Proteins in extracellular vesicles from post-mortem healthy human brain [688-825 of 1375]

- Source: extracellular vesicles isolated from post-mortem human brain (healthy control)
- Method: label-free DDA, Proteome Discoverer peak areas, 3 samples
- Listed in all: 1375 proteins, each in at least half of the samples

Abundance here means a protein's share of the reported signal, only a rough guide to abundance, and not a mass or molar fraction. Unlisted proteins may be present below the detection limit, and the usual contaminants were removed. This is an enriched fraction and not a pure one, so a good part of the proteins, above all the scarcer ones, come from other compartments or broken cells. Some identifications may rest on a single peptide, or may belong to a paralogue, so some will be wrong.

Gene	Share (%)	Usual location
PLXNB2	0.013	cell membrane
SRI	0.013	cytoplasm and sarcoplasmic reticulum membrane
DNAJC6	0.013	cytoplasmic vesicle and clathrin-coated vesicle
ME1	0.013	cytoplasm
ARG1	0.013	cytoplasm and cytoplasmic granule
ATXN2L	0.013	membrane and cytoplasm
PTPRS	0.013	cell membrane and cell projection
ALAD	0.013	cytoplasm and cytosol
GNPDA1	0.013	cytoplasm
MOG	0.013	cell membrane
EFHD2	0.012	membrane raft
SLC25A5	0.012	mitochondrion and membrane
MAP2K4	0.012	cytoplasm and nucleus
CDS2	0.012	endoplasmic reticulum
YES1	0.012	cell membrane and cytoplasm
DIRAS2	0.012	cell membrane
AKR1A1	0.012	cytoplasm and cytosol
ATP9A	0.012	early endosome membrane and recycling endosome membrane
HACD3	0.012	endoplasmic reticulum
ARL3	0.012	Golgi and cytoplasm
EIF5A	0.012	cytoplasm and nucleus
HPX	0.012	secreted
CUL5	0.012	nucleus
EIF4H	0.012	cytoplasm and perinuclear region
ARHGAP1	0.012	cytoplasm
PIP4K2B	0.012	endoplasmic reticulum and cell membrane
CRYL1	0.012	cytoplasm
ARL8B	0.012	late endosome membrane and lysosome
AP3B2	0.012	cytoplasmic vesicle and clathrin-coated vesicle membrane
FMNL2	0.012	cytoplasm
MCTS1	0.012	cytoplasm
FABP3	0.012	cytoplasm
DCLK1	0.012	
PMVK	0.012	cytoplasm and cytosol
CSNK2A1	0.012	nucleus
SDCBP	0.012	cell junction and focal adhesion
AKAP12	0.012	cytoplasm and cell cortex
PPM1H	0.012	nucleus and cytoplasm
ENDOD1	0.012	secreted
MYO5C	0.012	
GSDMA	0.012	cytoplasm and perinuclear region
SORD	0.012	mitochondrion and cell projection
PAFAH1B1	0.012	cytoplasm and cytoskeleton
MAT2A	0.012	
CACNA2D3	0.012	membrane
PLCD1	0.011	
ICAM5	0.011	membrane
AP3D1	0.011	cytoplasm and Golgi
ITGB4	0.011	cell membrane and cell junction
AARS1	0.011	cytoplasm and nucleus
KCTD12	0.011	presynaptic cell membrane and postsynaptic cell membrane
C3	0.011	secreted and cell surface
TPD52L2	0.011	
RPL7	0.011	cytoplasm
CUL2	0.011	nucleus
GARS1	0.011	cytoplasm and cell projection
PCYOX1	0.011	lysosome
ARL8A	0.011	late endosome membrane and lysosome
NIPSNAP1	0.011	mitochondrion
ACAT2	0.011	cytoplasm and cytosol
CTBP1	0.011	cytoplasm and nucleus
PSMD11	0.011	nucleus and cytoplasm
PTPN11	0.011	cytoplasm and nucleus
TLN2	0.011	cytoplasm and cell junction
EEF1G	0.011	
ANXA3	0.011	
ARPC1A	0.011	cytoplasm and cytoskeleton
HSPB1	0.011	cytoplasm and nucleus
ATP5F1A	0.011	mitochondrion and cell membrane
AK5	0.011	cytoplasm
DHRS7	0.011	endoplasmic reticulum
PLXNA2	0.011	cell membrane
SGIP1	0.01	membrane and clathrin-coated pit
FKBP4	0.01	cytoplasm and cytosol
RAB21	0.01	endoplasmic reticulum and Golgi
SEC14L2	0.01	cytoplasm and nucleus
GNG3	0.01	cell membrane
ARRB1	0.01	cytoplasm and nucleus
PPIB	0.01	virion and endoplasmic reticulum
APEH	0.01	cytoplasm
S100A11	0.01	cytoplasm and nucleus
SLC6A11	0.01	cell membrane
MAP2K1	0.01	cytoplasm and cytoskeleton
PTGFRN	0.01	endoplasmic reticulum and Golgi
RHEB	0.01	endomembrane system and lysosome
TIPRL	0.01	cytoplasm
EPN1	0.01	cytoplasm and cell membrane
CADPS2	0.01	cytoplasmic vesicle membrane and synapse
MAPK9	0.01	cytoplasm and nucleus
GABRA2	0.01	postsynaptic cell membrane and cell membrane
FN3KRP	0.0099	
CORO2B	0.0099	cytoplasm and cytoskeleton
SCN2A	0.0099	cell membrane
HADH	0.0098	mitochondrion
COPS3	0.0098	cytoplasm and nucleus
VAT1L	0.0098	
ARPC5L	0.0098	cytoplasm and cytoskeleton
SBF1	0.0098	cytoplasm and perinuclear region
SURF4	0.0098	endoplasmic reticulum and Golgi
WASF2	0.0097	cytoplasm and cytoskeleton
PPA1	0.0097	cytoplasm
SRC	0.0097	cell membrane and mitochondrion
APMAP	0.0096	membrane
ATIC	0.0096	cytoplasm and cytosol
MYH10	0.0096	cell projection and lamellipodium
KCTD16	0.0096	presynaptic cell membrane and postsynaptic cell membrane
SOD1	0.0095	cytoplasm and nucleus
HPCAL4	0.0095	
PDE2A	0.0095	cell membrane and mitochondrion
IDH1	0.0095	cytoplasm and cytosol
MTSS2	0.0094	cytoplasm and cell projection
IDH3A	0.0094	mitochondrion
NARS1	0.0094	cytoplasm
VAMP3	0.0094	early endosome membrane and recycling endosome membrane
PTPRD	0.0094	membrane
DYNC1LI2	0.0093	cytoplasm and cytoskeleton
NADK2	0.0093	mitochondrion
GABRG2	0.0092	postsynaptic cell membrane and cell membrane
HLA-C	0.0092	cell membrane and endoplasmic reticulum
TMEM30A	0.0092	membrane and cell membrane
FCGR1A	0.0092	cell membrane
TOLLIP	0.0092	cytoplasm and endosome
CAMK1D	0.0091	cytoplasm and nucleus
ESYT1	0.0091	endoplasmic reticulum and cell membrane
LRRC8A	0.0091	cell membrane and lysosome
BLVRB	0.0091	cytoplasm
NIF3L1	0.0091	cytoplasm and nucleus
SCARB2	0.0091	lysosome
GRIA2	0.0091	cell membrane and postsynaptic cell membrane
PSMC5	0.009	cytoplasm and nucleus
OTUB1	0.009	cytoplasm
JAM3	0.009	cell membrane and cell junction
UBE2N	0.009	nucleus and cytoplasm
ADAM22	0.009	cell membrane and cell projection
COPS5	0.009	cytoplasm and cytosol
TWF2	0.009	cytoplasm and cytoskeleton
MYH9	0.009	cytoplasm and cytoskeleton
FH	0.009	mitochondrion and cytoplasm